Drosophila melanogaster mRpL36 (Ribosomal protein)

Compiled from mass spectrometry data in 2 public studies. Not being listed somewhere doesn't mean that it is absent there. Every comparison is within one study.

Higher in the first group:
whole third instar Drosophila melanogaster larvae | heterozygous atg2 mutation vs mtDNA mutator alone | 4.2x (n=4)
whole third instar Drosophila melanogaster larvae | heterozygous dilp1 mutation vs mtDNA mutator alone | 3.3x (n=4)
whole third instar Drosophila melanogaster larvae | heterozygous tim14 mutation vs mtDNA mutator alone | 3.3x (n=4)

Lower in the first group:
dissected guts of adult male Drosophila melanogaster | P. entomophila infection (16 h) vs uninfected | 2x (n=5)
dissected guts of adult female Drosophila melanogaster | P. entomophila infection (16 h) vs uninfected | 2.3x (n=5)
whole third instar Drosophila melanogaster larvae | POLγ exonuclease-deficient mtDNA mutator vs tamas wild-type control | 3x (n=4)